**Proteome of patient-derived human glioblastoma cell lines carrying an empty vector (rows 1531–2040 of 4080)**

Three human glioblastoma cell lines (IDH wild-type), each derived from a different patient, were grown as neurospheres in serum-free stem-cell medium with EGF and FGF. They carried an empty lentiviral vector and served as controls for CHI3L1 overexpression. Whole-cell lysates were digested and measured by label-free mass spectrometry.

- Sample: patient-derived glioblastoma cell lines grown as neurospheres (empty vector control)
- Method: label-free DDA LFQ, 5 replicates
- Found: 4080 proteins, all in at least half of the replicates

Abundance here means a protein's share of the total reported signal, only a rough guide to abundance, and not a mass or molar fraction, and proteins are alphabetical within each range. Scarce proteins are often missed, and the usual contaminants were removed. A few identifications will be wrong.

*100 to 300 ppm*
Neuroblast differentiation-associated protein AHNAK (AHNAK).

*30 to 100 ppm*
4-aminobutyrate aminotransferase, mitochondrial (ABAT); ATP-binding cassette sub-family D member 3 (ABCD3); ATP-binding cassette sub-family F member 1 (ABCF1); ATP-binding cassette sub-family F member 2 (ABCF2); ATP-binding cassette sub-family F member 3 (ABCF3); Lysophosphatidylserine lipase ABHD12 (ABHD12); 3-ketoacyl-CoA thiolase, mitochondrial (ACAA2); Peroxisomal acyl-coenzyme A oxidase 1 (ACOX1); Medium-chain acyl-CoA ligase ACSF2, mitochondrial (ACSF2); Beta-centractin (ACTR1B); Adenosine deaminase (ADA); Double-stranded RNA-specific adenosine deaminase (ADAR); Alpha-adducin (ADD1); Adhesion G-protein coupled receptor G1 (ADGRG1); Acireductone dioxygenase (ADI1); ADP-dependent glucokinase (ADPGK); ADP-ribosylhydrolase ARH3 (ADPRS); Proteasomal ubiquitin receptor ADRM1 (ADRM1); Mitochondrial inner membrane m-AAA protease component AFG3L2 (AFG3L2); 1-acyl-sn-glycerol-3-phosphate acyltransferase epsilon (AGPAT5); AMP deaminase 2 (AMPD2); Ankyrin-3 (ANK3).
Annexin A4 (ANXA4); AP-2 complex subunit alpha-2 (AP2A2); AP-3 complex subunit beta-1 (AP3B1); AP-3 complex subunit delta-1 (AP3D1); AP-3 complex subunit mu-1 (AP3M1); AP-3 complex subunit sigma-1 (AP3S1); MICOS complex subunit MIC26 (APOO); RNA helicase aquarius (AQR); ADP-ribosylation factor 6 (ARF6); Arfaptin-1 (ARFIP1); Arginine and glutamate-rich protein 1 (ARGLU1); Rho GTPase-activating protein 1 (ARHGAP1); Rho guanine nucleotide exchange factor 7 (ARHGEF7); AT-rich interactive domain-containing protein 1A (ARID1A); E3 ubiquitin-protein ligase ARIH2 (ARIH2); ADP-ribosylation factor-like protein 1 (ARL1); Activating signal cointegrator 1 complex subunit 3 (ASCC3); Ubiquitin-like-conjugating enzyme ATG3 (ATG3); Copper transport protein ATOX1 (ATOX1); Plasma membrane calcium-transporting ATPase 1 (ATP2B1); V-type proton ATPase 116 kDa subunit a 1 (ATP6V0A1); V-type proton ATPase subunit d 1 (ATP6V0D1).
Ataxin-10 (ATXN10); Ataxin-2-like protein (ATXN2L); B-cell receptor-associated protein 29 (BCAP29); BRCA2 and CDKN1A-interacting protein (BCCIP); Bcl-2-like protein 13 (BCL2L13); BH3-interacting domain death agonist (BID); Bleomycin hydrolase (BLMH); Bromodomain-containing protein 4 (BRD4); Ribosome biogenesis protein BRX1 homolog (BRIX1); eIF5-mimic protein 2 (BZW1); Carbonic anhydrase 12 (CA12); Multifunctional protein CAD (CAD); Adenylyl cyclase-associated protein 2 (CAP2); Macrophage-capping protein (CAPG); Calpain-1 catalytic subunit (CAPN1); Cysteine--tRNA ligase, cytoplasmic (CARS1); Caspase-3 (CASP3); Calpastatin (CAST); Caveolae-associated protein 1 (CAVIN1); Core-binding factor subunit beta (CBFB); Cystathionine beta-synthase (CBS); Cell division cycle and apoptosis regulator protein 1 (CCAR1).
CD81 antigen (CD81); Cell division cycle 5-like protein (CDC5L); Cadherin-2 (CDH2); Cyclin-dependent kinase 1 (CDK1); Phosphatidate cytidylyltransferase 2 (CDS2); CUGBP Elav-like family member 1 (CELF1); CUGBP Elav-like family member 2 (CELF2); Cilia- and flagella-associated protein 20 (CFAP20); CGG triplet repeat-binding protein 1 (CGGBP1); Protein cholesin (CHLSN); Calcineurin B homologous protein 1 (CHP1); Anamorsin (CIAPIN1); CDGSH iron-sulfur domain-containing protein 2 (CISD2); Creatine kinase U-type, mitochondrial (CKMT1A); Mitochondrial disaggregase (CLPB); Clathrin light chain B (CLTB); Clusterin (CLU); Protein CMSS1 (CMSS1); COMM domain-containing protein 3 (COMMD3); COP9 signalosome complex subunit 3 (COPS3); COP9 signalosome complex subunit 5 (COPS5); COP9 signalosome complex subunit 7a (COPS7A).
Coronin-2B (CORO2B); Cytochrome c oxidase subunit 7C, mitochondrial (COX7C); Copine-2 (CPNE2); Oxygen-dependent coproporphyrinogen-III oxidase, mitochondrial (CPOX); Cleavage and polyadenylation specificity factor subunit 3 (CPSF3); Carnitine O-palmitoyltransferase 1, liver isoform (CPT1A); Carnitine O-palmitoyltransferase 2, mitochondrial (CPT2); Cellular retinoic acid-binding protein 2 (CRABP2); Adapter molecule crk (CRK); Cold shock domain-containing protein E1 (CSDE1); Tyrosine-protein kinase CSK (CSK); Casein kinase II subunit alpha' (CSNK2A2); Cleavage stimulation factor subunit 2 (CSTF2); CTP synthase 2 (CTPS2); Src substrate cortactin (CTTN); Cullin-1 (CUL1); Cullin-4B (CUL4B); Cytochrome b5 (CYB5A); Dolichyl-diphosphooligosaccharide--protein glycosyltransferase subunit DAD1 (DAD1); Small ribosomal subunit protein mS29 (DAP3); Aspartate--tRNA ligase, mitochondrial (DARS2); DDB1- and CUL4-associated factor 7 (DCAF7).
Serine/threonine-protein kinase DCLK1 (DCLK1); dCTP pyrophosphatase 1 (DCTPP1); L-xylulose reductase (DCXR); ATP-dependent RNA helicase DDX19A (DDX19A); ATP-dependent RNA helicase DDX24 (DDX24); ATP-dependent RNA helicase DDX42 (DDX42); DENN domain-containing protein 2A (DENND2A); Deoxyhypusine synthase (DHPS); Pre-mRNA-splicing factor ATP-dependent RNA helicase PRP16 (DHX38); Protein diaphanous homolog 1 (DIAPH1); DnaJ homolog subfamily C member 3 (DNAJC3); DnaJ homolog subfamily C member 9 (DNAJC9); Dolichol-phosphate mannosyltransferase subunit 3 (DPM3); Dipeptidyl peptidase 4 (DPP4); Dipeptidyl peptidase 2 (DPP7); Dipeptidyl peptidase 9 (DPP9); Protein Dr1 (DR1); Dr1-associated corepressor (DRAP1); Enoyl-CoA delta isomerase 2 (ECI2); Enhancer of mRNA-decapping protein 4 (EDC4); EF-hand domain-containing protein D2 (EFHD2); Epidermal growth factor receptor (EGFR).
Eukaryotic translation initiation factor 2A (EIF2A); Interferon-induced, double-stranded RNA-activated protein kinase (EIF2AK2); Translation initiation factor eIF2B subunit alpha (EIF2B1); Translation initiation factor eIF2B subunit delta (EIF2B4); Eukaryotic translation initiation factor 4 gamma 2 (EIF4G2); ELAV-like protein 3 (ELAVL3); Elongator complex protein 1 (ELP1); ER membrane protein complex subunit 1 (EMC1); Endoplasmic reticulum membrane protein complex subunit 7 (EMC7); Echinoderm microtubule-associated protein-like 1 (EML1); Endonuclease domain-containing 1 protein (ENDOD1); Alpha-endosulfine (ENSA); Ephrin type-A receptor 2 (EPHA2); Endoplasmic reticulum-Golgi intermediate compartment protein 3 (ERGIC3); ERI1 exoribonuclease 3 (ERI3); Erlin-2 (ERLIN2); Extended synaptotagmin-2 (ESYT2); FAS-associated factor 2 (FAF2); Constitutive coactivator of PPAR-gamma-like protein 1 (FAM120A); Peptidyl-prolyl cis-trans isomerase FKBP9 (FKBP9); Alpha-ketoglutarate-dependent dioxygenase FTO (FTO); GA-binding protein alpha chain (GABPA).
Galactokinase (GALK1); Guanidinoacetate N-methyltransferase (GAMT); H/ACA ribonucleoprotein complex subunit 1 (GAR1); Transcriptional repressor p66-beta (GATAD2B); Glycine amidinotransferase, mitochondrial (GATM); Glutaryl-CoA dehydrogenase, mitochondrial (GCDH); Intron Large complex component GCFC2 (GCFC2); Elongation factor G, mitochondrial (GFM1); Glutamine--fructose-6-phosphate aminotransferase [isomerizing] 1 (GFPT1); ARF GTPase-activating protein GIT2 (GIT2); Glutaminase kidney isoform, mitochondrial (GLS); Glycolipid transfer protein (GLTP); Guanine nucleotide-binding protein subunit alpha-11 (GNA11); Guanine nucleotide-binding protein G(i) subunit alpha-3 (GNAI3); Guanine nucleotide-binding protein G(o) subunit alpha (GNAO1); Guanine nucleotide-binding protein G(I)/G(S)/G(O) subunit gamma-7 (GNG7); Golgin subfamily A member 4 (GOLGA4); Golgi integral membrane protein 4 (GOLIM4); Golgi reassembly-stacking protein 2 (GORASP2); Glypican-1 (GPC1); Growth factor receptor-bound protein 10 (GRB10); GRIP1-associated protein 1 (GRIPAP1).
Gasdermin-E (GSDME); Transcription initiation factor IIB (GTF2B); General transcription factor IIF subunit 1 (GTF2F1); General transcription factor 3C polypeptide 1 (GTF3C1); General transcription factor 3C polypeptide 4 (GTF3C4); GTP-binding protein 1 (GTPBP1); Histone H2A type 1-C (H2AC6/H2AC25/H2AC4); Hepatoma-derived growth factor-related protein 3 (HDGFL3); 3'-5' exoribonuclease HELZ2 (HELZ2); Protein HEXIM1 (HEXIM1); Hepatocyte growth factor-regulated tyrosine kinase substrate (HGS); HIG1 domain family member 2A, mitochondrial (HIGD2A); Adenosine 5'-monophosphoramidase HINT3 (HINT3); Porphobilinogen deaminase (HMBS); Hydroxymethylglutaryl-CoA lyase, mitochondrial (HMGCL); Heme oxygenase 2 (HMOX2); Protein Hook homolog 3 (HOOK3); Histone PARylation factor 1 (HPF1); Heparan sulfate 2-O-sulfotransferase 1 (HS2ST1); Estradiol 17-beta-dehydrogenase 11 (HSD17B11); Hydroxysteroid dehydrogenase-like protein 2 (HSDL2); E3 ubiquitin-protein ligase HUWE1 (HUWE1).
Huntingtin-interacting protein K (HYPK); Isoamyl acetate-hydrolyzing esterase 1 homolog (IAH1); Gamma-interferon-inducible protein 16 (IFI16); Insulin-like growth factor 2 mRNA-binding protein 2 (IGF2BP2); Insulin-like growth factor-binding protein 7 (IGFBP7); Protein Red (IK); Inhibitor of nuclear factor kappa-B kinase-interacting protein (IKBIP); Inner centromere protein (INCENP); Importin-9 (IPO9); Ras GTPase-activating-like protein IQGAP2 (IQGAP2); Immunity-related GTPase family Q protein (IRGQ); Integrin alpha-V (ITGAV); Alpha-ketoglutarate dehydrogenase component 4 (KGD4); Kinesin-like protein KIF2A (KIF2A); KRR1 small subunit processome component homolog (KRR1); Kynurenine--oxoglutarate transaminase 3 (KYAT3); Endoribonuclease LACTB2 (LACTB2); Leucine--tRNA ligase, mitochondrial (LARS2); LEM domain-containing protein 2 (LEMD2); Lysosomal acid lipase/cholesteryl ester hydrolase (LIPA); Lysophosphatidylcholine acyltransferase 1 (LPCAT1); Lipoma-preferred partner (LPP).
Leucine-rich repeat-containing protein 47 (LRRC47); Protein LSM12 (LSM12); Protein LSM14 homolog A (LSM14A); Complex III assembly factor LYRM7 (LYRM7); Lysosomal alpha-mannosidase (MAN2B1); Microtubule-associated protein 1S (MAP1S); Mitogen-activated protein kinase 3 (MAPK3); Mitochondrial antiviral-signaling protein (MAVS); Membrane-bound acylglycerophosphatidylinositol O-acyltransferase MBOAT7 (MBOAT7); DNA replication licensing factor MCM5 (MCM5); Calcium uniporter protein, mitochondrial (MCU); Methyl-CpG-binding protein 2 (MECP2); Methionine aminopeptidase 2 (METAP2); MICOS complex subunit MIC13 (MICOS13); Corrinoid adenosyltransferase MMAB (MMAB); Methylmalonyl-CoA mutase, mitochondrial (MMUT); MOB kinase activator 1A (MOB1A); MOB-like protein phocein (MOB4); Mitochondrial pyruvate carrier 2 (MPC2); 3-mercaptopyruvate sulfurtransferase (MPST); C-type mannose receptor 2 (MRC2); Large ribosomal subunit protein bL12m (MRPL12).
Large ribosomal subunit protein uL15m (MRPL15); Large ribosomal subunit protein bL17m (MRPL17); Large ribosomal subunit protein bL21m (MRPL21); Large ribosomal subunit protein uL23m (MRPL23); Large ribosomal subunit protein bL27m (MRPL27); Large ribosomal subunit protein bL28m (MRPL28); Large ribosomal subunit protein uL3m (MRPL3); Large ribosomal subunit protein mL37 (MRPL37); Large ribosomal subunit protein mL39 (MRPL39); Large ribosomal subunit protein mL44 (MRPL44); Large ribosomal subunit protein uL29m (MRPL47); Large ribosomal subunit protein mL50 (MRPL50); Small ribosomal subunit protein uS12m (MRPS12); Small ribosomal subunit protein bS16m (MRPS16); Small ribosomal subunit protein mS40 (MRPS18B); Small ribosomal subunit protein uS2m (MRPS2); Small ribosomal subunit protein mS22 (MRPS22); Small ribosomal subunit protein mS27 (MRPS27); Small ribosomal subunit protein uS5m (MRPS5); S-methyl-5'-thioadenosine phosphorylase (MTAP); Microtubule cross-linking factor 2 (MTCL2); Exosome RNA helicase MTR4 (MTREX).
Metaxin-1 (MTX1); Diphosphomevalonate decarboxylase (MVD); Mevalonate kinase (MVK); Myosin-10 (MYH10); Unconventional myosin-Vb (MYO5B); N-alpha-acetyltransferase 10 (NAA10); N-alpha-acetyltransferase 15, NatA auxiliary subunit (NAA15); NEDD8-activating enzyme E1 regulatory subunit (NAE1); Alpha-N-acetylgalactosaminidase (NAGA); RNA cytidine acetyltransferase (NAT10); Nuclear cap-binding protein subunit 2 (NCBP2); Nck-associated protein 1 (NCKAP1); Protein NDRG3 (NDRG3); NADH dehydrogenase [ubiquinone] 1 alpha subcomplex subunit 12 (NDUFA12); NADH dehydrogenase [ubiquinone] 1 alpha subcomplex subunit 2 (NDUFA2); NADH dehydrogenase [ubiquinone] 1 alpha subcomplex subunit 7 (NDUFA7); NADH dehydrogenase [ubiquinone] 1 alpha subcomplex subunit 9, mitochondrial (NDUFA9); NADH dehydrogenase [ubiquinone] 1 beta subcomplex subunit 1 (NDUFB1); NADH dehydrogenase [ubiquinone] 1 beta subcomplex subunit 4 (NDUFB4); NADH dehydrogenase [ubiquinone] 1 beta subcomplex subunit 7 (NDUFB7); NADH dehydrogenase [ubiquinone] iron-sulfur protein 5 (NDUFS5); NADH dehydrogenase [ubiquinone] iron-sulfur protein 6, mitochondrial (NDUFS6).
NADH dehydrogenase [ubiquinone] iron-sulfur protein 8, mitochondrial (NDUFS8); NADH dehydrogenase [ubiquinone] flavoprotein 1, mitochondrial (NDUFV1); NADH dehydrogenase [ubiquinone] flavoprotein 2, mitochondrial (NDUFV2); Negative elongation factor B (NELFB); Neudesin (NENF); Nuclear factor 1 C-type (NFIC); Na(+)/H(+) exchange regulatory cofactor NHE-RF1 (NHERF1); Protein Niban 1 (NIBAN1); NIF3-like protein 1 (NIF3L1); 60S ribosome subunit biogenesis protein NIP7 homolog (NIP7); Nischarin (NISCH); Neurolysin, mitochondrial (NLN); Glycylpeptide N-tetradecanoyltransferase 1 (NMT1); BOS complex subunit NOMO1 (NOMO1); 28S rRNA (cytosine(4447)-C(5))-methyltransferase (NOP2); Nucleolar protein 56 (NOP56); Nuclear receptor-binding protein (NRBP1); Neuropilin-2 (NRP2); RNA cytosine C(5)-methyltransferase NSUN2 (NSUN2); 5'-nucleotidase domain-containing protein 2 (NT5DC2); Nucleobindin-2 (NUCB2); Acyl-coenzyme A diphosphatase NUDT19 (NUDT19).
Nuclear pore complex protein Nup133 (NUP133); Nuclear pore complex protein Nup153 (NUP153); Nucleoporin Nup37 (NUP37); Nucleoporin Nup43 (NUP43); Nuclear pore complex protein Nup93 (NUP93); Opioid growth factor receptor (OGFR); UDP-N-acetylglucosamine--peptide N-acetylglucosaminyltransferase 110 kDa subunit (OGT); Oxysterol-binding protein 1 (OSBP); Poly(A) polymerase alpha (PAPOLA); Bifunctional 3'-phosphoadenosine 5'-phosphosulfate synthase 1 (PAPSS1); Propionyl-CoA carboxylase alpha chain, mitochondrial (PCCA); Protocadherin gamma-C3 (PCDHGC3); Phosphoenolpyruvate carboxykinase [GTP], mitochondrial (PCK2); Pericentriolar material 1 protein (PCM1); Ethanolamine-phosphate cytidylyltransferase (PCYT2); 2',5'-phosphodiesterase 12 (PDE12); Dual specificity calcium/calmodulin-dependent 3',5'-cyclic nucleotide phosphodiesterase 1C (PDE1C); Protein disulfide-isomerase A5 (PDIA5); [Pyruvate dehydrogenase [acetyl-transferring]]-phosphatase 1, mitochondrial (PDP1); Sister chromatid cohesion protein PDS5 homolog A (PDS5A); Chronophin (PDXP); Prefoldin subunit 4 (PFDN4).
Prefoldin subunit 6 (PFDN6); Glucose 1,6-bisphosphate synthase (PGM2L1); GPI-anchor transamidase component PIGS (PIGS); Peptidyl-prolyl cis-trans isomerase NIMA-interacting 1 (PIN1); Peptidyl-prolyl cis-trans isomerase NIMA-interacting 4 (PIN4); Phosphatidylinositol transfer protein beta isoform (PITPNB); Presequence protease, mitochondrial (PITRM1); Phospholipase A-2-activating protein (PLAA); Putative phospholipase B-like 2 (PLBD2); 1-phosphatidylinositol 4,5-bisphosphate phosphodiesterase gamma-1 (PLCG1); 1-phosphatidylinositol 4,5-bisphosphate phosphodiesterase eta-1 (PLCH1); 5'-3' exonuclease PLD3 (PLD3); Pyridoxal phosphate homeostasis protein (PLPBP); Mitochondrial-processing peptidase subunit alpha (PMPCA); Mitochondrial-processing peptidase subunit beta (PMPCB); Phosphomevalonate kinase (PMVK); Pyridoxine-5'-phosphate oxidase (PNPO); DNA polymerase delta subunit 2 (POLD2); DNA-directed RNA polymerase II subunit RPB2 (POLR2B); DNA-directed RNA polymerase II subunit RPB3 (POLR2C); POU domain, class 3, transcription factor 2 (POU3F2); Amidophosphoribosyltransferase (PPAT).
Peptidyl-prolyl cis-trans isomerase E (PPIE); Peptidyl-prolyl cis-trans isomerase G (PPIG); Peptidyl-prolyl cis-trans isomerase H (PPIH); Peptidyl-prolyl cis-trans isomerase-like 1 (PPIL1); Serine/threonine-protein phosphatase PP1-gamma catalytic subunit (PPP1CC); Protein phosphatase 1 regulatory subunit 14B (PPP1R14B); Protein phosphatase 1 regulatory subunit 7 (PPP1R7); Serine/threonine-protein phosphatase 2A 56 kDa regulatory subunit delta isoform (PPP2R5D); Serine/threonine-protein phosphatase 4 catalytic subunit (PPP4C); Serine/threonine-protein phosphatase 4 regulatory subunit 2 (PPP4R2); cAMP-dependent protein kinase type I-alpha regulatory subunit (PRKAR1A); Interferon-inducible double-stranded RNA-dependent protein kinase activator A (PRKRA); Prospero homeobox protein 1 (PROX1); U4/U6 small nuclear ribonucleoprotein Prp3 (PRPF3); U4/U6 small nuclear ribonucleoprotein Prp31 (PRPF31); Pre-mRNA-splicing factor 38B (PRPF38B); Protein PRRC1 (PRRC1); Phosphoribosyltransferase domain-containing protein 1 (PRTFDC1); 26S proteasome non-ATPase regulatory subunit 5 (PSMD5); 26S proteasome non-ATPase regulatory subunit 9 (PSMD9); Small ribosomal subunit protein mS39 (PTCD3); Prostaglandin E synthase 2 (PTGES2).
Prostaglandin reductase 2 (PTGR2); Receptor-type tyrosine-protein phosphatase epsilon (PTPRE); Peptidyl-tRNA hydrolase 2, mitochondrial (PTRH2); Putative peptidyl-tRNA hydrolase PTRHD1 (PTRHD1); Transcriptional activator protein Pur-alpha (PURA); Periodic tryptophan protein 1 homolog (PWP1); Ras-related protein Rab-13 (RAB13); Ras-related protein Rab-8A (RAB8A); Ras-related protein Rab-8B (RAB8B); Rab-like protein 3 (RABL3); Rap1 GTPase-GDP dissociation stimulator 1 (RAP1GDS1); RNA binding protein fox-1 homolog 2 (RBFOX2/RBFOX1); RNA-binding protein 10 (RBM10); Splicing factor 45 (RBM17); Pre-mRNA-splicing factor RBM22 (RBM22); RNA-binding protein 25 (RBM25); RNA-binding protein 42 (RBM42); Replication factor C subunit 2 (RFC2); Replication factor C subunit 3 (RFC3); Replication factor C subunit 5 (RFC5); Transcription factor RFX3 (RFX3); Aminopeptidase B (RNPEP).
Large ribosomal subunit protein eL42 (RPL36A); Small ribosomal subunit protein eS27 (RPS27); Ras-related GTP-binding protein C (RRAGC); RNA 3'-terminal phosphate cyclase (RTCA); Phosphatidylinositol-3-phosphatase SAC1 (SACM1L); Sacsin (SACS); Scaffold attachment factor B2 (SAFB2); SR-related and CTD-associated factor 4 (SCAF4); Secretory carrier-associated membrane protein 3 (SCAMP3); Sec1 family domain-containing protein 1 (SCFD1); Selenocysteine lyase (SCLY); Syntenin-1 (SDCBP); Stromal cell-derived factor 2 (SDF2); 45 kDa calcium-binding protein (SDF4); Protein transport protein Sec23B (SEC23B); SEC23-interacting protein (SEC23IP); Nucleoporin SEH1 (SEH1L); Septin-10 (SEPTIN10); N-sulphoglucosamine sulphohydrolase (SGSH); Electrogenic aspartate/glutamate antiporter SLC25A13, mitochondrial (SLC25A13); Mitochondrial adenyl nucleotide antiporter SLC25A24 (SLC25A24); Electrogenic sodium bicarbonate cotransporter 1 (SLC4A4).
Slit homolog 1 protein (SLIT1); Small acidic protein (SMAP); SWI/SNF-related matrix-associated actin-dependent regulator of chromatin subfamily A member 4 (SMARCA4); SWI/SNF-related matrix-associated actin-dependent regulator of chromatin subfamily D member 1 (SMARCD1); SWI/SNF-related matrix-associated actin-dependent regulator of chromatin subfamily D member 3 (SMARCD3); Survival of motor neuron-related-splicing factor 30 (SMNDC1); SNW domain-containing protein 1 (SNW1); Sorting nexin-1 (SNX1); Sorting nexin-12 (SNX12); Sorting nexin-27 (SNX27); Sorting nexin-5 (SNX5); Sorbitol dehydrogenase (SORD); Signal peptidase complex subunit 1 (SPCS1); Signal peptidase complex subunit 2 (SPCS2); Signal peptidase complex subunit 3 (SPCS3); Sepiapterin reductase (SPR); Sequestosome-1 (SQSTM1); Splicing regulatory glutamine/lysine-rich protein 1 (SREK1); Signal recognition particle 19 kDa protein (SRP19); Signal recognition particle subunit SRP54 (SRP54); SRSF protein kinase 2 (SRPK2); Signal recognition particle receptor subunit alpha (SRPRA).
Cohesin subunit SA-2 (STAG2); Signal transducing adapter molecule 1 (STAM); Signal transducer and activator of transcription 1-alpha/beta (STAT1); Striatin (STRN); Striatin-3 (STRN3); Dolichyl-diphosphooligosaccharide--protein glycosyltransferase subunit STT3A (STT3A); SURP and G-patch domain-containing protein 2 (SUGP2); Inactive C-alpha-formylglycine-generating enzyme 2 (SUMF2); Small ubiquitin-related modifier 1 (SUMO1); SUN domain-containing protein 2 (SUN2); Transcription elongation factor SPT5 (SUPT5H); Synaptojanin-2-binding protein (SYNJ2BP); Synaptotagmin-11 (SYT11); Phosphatidate cytidylyltransferase, mitochondrial (TAMM41); Transducin beta-like protein 2 (TBL2); FAST kinase domain-containing protein 4 (TBRG4); Telomeric repeat-binding factor 2-interacting protein 1 (TERF2IP); Transferrin receptor protein 1 (TFRC); Thymocyte nuclear protein 1 (THYN1); TIP41-like protein (TIPRL); Transmembrane 9 superfamily member 4 (TM9SF4); Calcium load-activated calcium channel (TMCO1).
Thiol S-methyltransferase TMT1B (TMT1B); Transportin-2 (TNPO2); Transportin-3 (TNPO3); Target of Myb1 membrane trafficking protein (TOM1); DNA topoisomerase 2-beta (TOP2B); Torsin-1A-interacting protein 1 (TOR1AIP1); Trafficking protein particle complex subunit 3 (TRAPPC3); Transcription intermediary factor 1-alpha (TRIM24); tRNA methyltransferase 10 homolog C (TRMT10C); tRNA (guanine(37)-N(1))-methyltransferase (TRMT5); Tumor susceptibility gene 101 protein (TSG101); Tubulin gamma-1 chain (TUBG1/TUBG2); Thioredoxin reductase 2, mitochondrial (TXNRD2); U2 snRNP-associated SURP motif-containing protein (U2SURP); UDP-N-acetylhexosamine pyrophosphorylase-like protein 1 (UAP1L1); Ubiquitin-like modifier-activating enzyme 5 (UBA5); Ubiquitin-associated protein 2-like (UBAP2L); Ubiquitin-conjugating enzyme E2 H (UBE2H); Ubiquitin-like protein 5 (UBL5); Nucleolar transcription factor 1 (UBTF); UBX domain-containing protein 7 (UBXN7); Ubiquitin carboxyl-terminal hydrolase isozyme L5 (UCHL5).
UDP-glucose 6-dehydrogenase (UGDH); Uridine 5'-monophosphate synthase (UMPS); Protein unc-119 homolog B (UNC119B); Cytochrome b-c1 complex subunit 9 (UQCR10); General vesicular transport factor p115 (USO1); Ubiquitin carboxyl-terminal hydrolase 10 (USP10); Vascular endothelial zinc finger 1 (VEZF1); Vitamin K epoxide reductase complex subunit 1-like protein 1 (VKORC1L1); Vacuolar protein sorting-associated protein 26A (VPS26A); Vacuolar protein sorting-associated protein 28 homolog (VPS28); Vacuolar protein sorting-associated protein 33A (VPS33A); Vacuolar protein sorting-associated protein 45 (VPS45); Vacuolar protein sorting-associated protein 4A (VPS4A); Serine/threonine-protein kinase VRK1 (VRK1); Actin nucleation-promoting factor WASL (WASL); WD repeat-containing protein 82 (WDR82); Exportin-5 (XPO5); DNA repair protein XRCC1 (XRCC1); YLP motif-containing protein 1 (YLPM1); YTH domain-containing family protein 2 (YTHDF2); YTH domain-containing family protein 3 (YTHDF3); Zinc finger CCCH domain-containing protein 14 (ZC3H14).
Zinc finger CCCH domain-containing protein 15 (ZC3H15); Zinc finger CCCH-type antiviral protein 1 (ZC3HAV1); Zinc finger protein 787 (ZNF787).